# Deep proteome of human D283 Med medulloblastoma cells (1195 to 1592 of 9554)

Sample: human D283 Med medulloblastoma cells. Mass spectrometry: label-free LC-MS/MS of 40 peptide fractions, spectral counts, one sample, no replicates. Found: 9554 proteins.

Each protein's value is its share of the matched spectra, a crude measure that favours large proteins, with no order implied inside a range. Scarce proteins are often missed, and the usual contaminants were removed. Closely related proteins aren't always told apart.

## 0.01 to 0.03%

* ABCA3
* ABCF2
* ABL1
* ACADM
* ACOX1
* ADGRV1
* AGO1
* AGO3
* AHSA1
* AKR1B1
* ALDH6A1
* AMBRA1
* ANAPC5
* ANK3
* ANKRD28
* ANP32B
* ANP32E
* AP1B1
* AP1G1
* AP2A2
* APAF1
* APEX1
* ARAP1
* ARHGAP35
* ARHGAP42
* ARHGAP5
* ARPC1A
* ASH2L
* ASPH
* ATP5MG
* ATR
* ATXN2
* AUP1
* AURKB
* B3GALNT2
* BAG6
* BAIAP2
* BANF1
* BCAS2
* BCR
* BOD1L1
* BRD7
* BYSL
* CAMSAP2
* CAND2
* CAP1
* CAPN2
* CAPZA2
* CBR1
* CBX8
* CDC40
* CDC42BPA
* CDC73
* CENPC
* CEP131
* CEP350
* CFL1
* CHD3
* CHD6
* CIT
* CIZ1
* CLPTM1
* CMSS1
* CNTN1
* COG1
* COQ8A
* CORO1A
* CPSF2
* CPT1A
* CPT2
* CRNKL1
* CSDE1
* CSNK1A1
* CSNK1E
* CSNK2A2
* CTBP1
* CTPS1
* CTPS2
* CTSD
* CUL3
* CUL9
* CYC1
* DCAF13
* DDX55
* DHX16
* DHX34
* DIP2A
* DLD
* DOCK8
* DYNC2H1
* EEF1B2
* EEF1D
* EHHADH
* EHMT1
* EIF2A
* EIF2AK4
* EIF3B
* EIF3I
* EIF6
* ELAC2
* ELP2
* ELP3
* EMG1
* ENAH
* ENGASE
* EPB41L1
* ERAL1
* ERAP1
* ERBIN
* ERCC2
* ERN1
* ESD
* ESPL1
* EWSR1
* EXOC4
* EXOSC4
* FAF2
* FIP1L1
* FKBP3
* FLII
* FOCAD
* FOXK2
* FTSJ3
* FYTTD1
* GAPVD1
* GBA1
* GEMIN4
* GFPT1
* GGCX
* GLB1
* GLYR1
* GNAI2
* GNL2
* GOLGA2
* GPC4
* GPHN
* GSE1
* GTF3C3
* GUF1
* HDAC5
* HEATR5B
* HECW2
* HERC4
* HIRA
* HK1
* HK2
* HNRNPH2
* HPDL
* HSDL2
* IBA57
* IDE
* INTS4
* INTS5
* INTS7
* IQGAP2
* IRS1
* IVNS1ABP
* JADE1
* KAT6A
* KDM2A
* KDM5C
* KIF21A
* KIF22
* KIF2C
* KMT2B
* KPNA6
* LDB1
* LRP1
* LRRC40
* LTN1
* MAN1B1
* MAP1A
* MAP1S
* MAP3K20
* MAP4K4
* MAPK1
* MAZ
* MEGF8
* METTL13
* MFN2
* MIPEP
* MRE11
* MRPL3
* MRPL37
* MSI1
* MTA2
* MTCL1
* MTR
* MYO19
* MYO1C
* MYO9B
* NAA25
* NADK2
* NAP1L1
* NARS2
* NAV1
* NAXE
* NCAPG
* NDUFS3
* NDUFV1
* NDUFV2
* NEFL
* NEK9
* NELFA
* NFRKB
* NOC2L
* NOC3L
* NOC4L
* NOL6
* NOLC1
* NOP9
* NSDHL
* NT5DC2
* NUDCD1
* OCRL
* OPHN1
* OSBPL1A
* OSBPL8
* OTUD4
* PABPC4
* PAFAH1B1
* PAICS
* PALMD
* PAPOLA
* PAXBP1
* PC
* PCCB
* PCID2
* PCNA
* PCYOX1
* PDIA5
* PEBP1
* PGM1
* PGM3
* PI4K2A
* PIAS1
* PIK3C2A
* PIK3R4
* PKP4
* PLCB3
* PLEKHA5
* PLEKHG4
* PLXNA1
* PMPCA
* PNPLA6
* POLA1
* POLR1B
* POR
* PPA1
* PPP2R5D
* PPWD1
* PRDX5
* PREB
* PREX1
* PRKRA
* PRMT3
* PRPS1
* PRR14L
* PSMA1
* PSMD6
* PTPN11
* PUM1
* PUM2
* PYCR3
* RAB14
* RAB3GAP1
* RAB5C
* RAD54L2
* RAI1
* RANBP6
* RAP1GDS1
* RBBP6
* RBM15B
* RBM27
* RBM28
* RBM4B
* REPS1
* RFC5
* RIC8A
* RICTOR
* RLF
* RNF2
* RPA1
* RPAP1
* RPL15
* RPL19
* RPL27
* RPL35
* RPS25
* RPS6
* RRBP1
* RRM1
* RRS1
* SAFB2
* SARM1
* SART1
* SCAF1
* SCAF8
* SCAMP3
* SCAP
* SCFD1
* SCP2
* SDAD1
* SEC23B
* SEL1L
* SELENBP1
* SETD2
* SFXN1
* SHPRH
* SLC25A22
* SMAD1
* SMAD4
* SMARCA1
* SPTLC2
* SRP14
* SRP9
* SRPRA
* SRPRB
* SRSF11
* SRSF4
* SSB
* STAG1
* STAT1
* STAU1
* STIM2
* STK26
* STOML2
* STRN
* SUCLA2
* SYT1
* SZT2
* TAF2
* TAF6
* TBC1D15
* TBCB
* TBCE
* THADA
* THNSL1
* THOC5
* THOP1
* TIMELESS
* TLE3
* TM9SF2
* TMED10
* TMED2
* TMED7
* TMEM214
* TMEM43
* TMEM97
* TMX1
* TNKS1BP1
* TOMM22
* TONSL
* TRA2B
* TRAPPC8
* TSR1
* TTF2
* TTLL12
* TUBA1A
* TUBB2A
* TUBGCP3
* TUBGCP4
* UBA2
* UBN1
* UBR1
* USP11
* USP48
* USP5
* VPS11
* VPS18
* WAPL
* WBP11
* WDFY3
* WDHD1
* WDR47
* XPC
* XPNPEP1
* XPOT
* XRCC1
* XRN1
* YARS2
* YY1
* ZBTB10
* ZBTB40
* ZEB2
* ZFC3H1
* ZFHX4
* ZMYM3
* ZNF106
* ZNF148
* ZNF318
* ZNF384
* ZNF536
* ZNF574
* ZNF579
* ZNF592
* ZNF598
* ZNF609